# MTHFD1L formate--tetrahydrofolate ligase, Sus scrofa

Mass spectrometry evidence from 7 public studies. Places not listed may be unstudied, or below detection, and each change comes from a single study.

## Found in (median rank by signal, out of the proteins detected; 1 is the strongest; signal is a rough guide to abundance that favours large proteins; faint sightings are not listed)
anterior pituitary cells [rank 200 of 6400 (1 study)]
pancreatic ductal organoids [rank 1100 of 8300 (1 study)]
granulosa cells [rank 860 of 3100 (1 study)]
IPEC-J2 cells (Sus scrofa with Salmonella enterica) [rank 970 of 2100 (1 study)]
IPEC-J2 cells [rank 1000 of 2000 (1 study)]
pancreas [rank 4300 of 6500 (2 studies, 3900 to 4600)]

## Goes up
born to hyperglycemic mothers vs born to normoglycemic mothers — liver of 3-day-old wild-type piglets — 1.9x (n=9)